== PDC Phosducin in Bos taurus ==

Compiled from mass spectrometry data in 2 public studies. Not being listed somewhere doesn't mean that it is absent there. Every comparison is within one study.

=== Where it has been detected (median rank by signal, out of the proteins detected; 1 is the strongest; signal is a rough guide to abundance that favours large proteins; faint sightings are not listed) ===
- vitreous humor	rank 370 of 1200 (1 study)

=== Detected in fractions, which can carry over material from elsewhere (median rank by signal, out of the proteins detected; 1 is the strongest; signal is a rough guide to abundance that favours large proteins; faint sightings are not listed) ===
- vitreous humor, extracellular vesicles	rank 180 of 970 (1 study)
- rod outer segments, membranes	rank 550 of 2900 (1 study)